ycjW, Uncharacterized HTH-type transcriptional regulator YcjW, Escherichia coli

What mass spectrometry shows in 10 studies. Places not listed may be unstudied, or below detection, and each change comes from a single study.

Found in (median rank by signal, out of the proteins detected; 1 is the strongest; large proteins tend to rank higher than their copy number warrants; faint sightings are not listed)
cultured cells | no. 1200 of 2100 (7 studies, 230 to 1900)
biofilm | no. 1500 of 2500 (1 study)

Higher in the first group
hfq deletion vs wild type [Escherichia coli K-12 MG1655 cells grown in Gutnick minimal medium and nitrogen-starved for 24 h]: 1.9-fold (n=3)

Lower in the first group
valine added vs no addition, editing-deficient IleRS [Escherichia coli K-12 cells]: quantified only in ed blank (n=4)
norvaline added vs no addition, editing-deficient IleRS [Escherichia coli K-12 cells]: quantified only in ed blank (n=4)
nitroxoline-resistant mutant M7 vs wild type [Escherichia coli ATCC 25922 grown to early stationary phase in Mueller-Hinton broth]: 1.5-fold (n=4)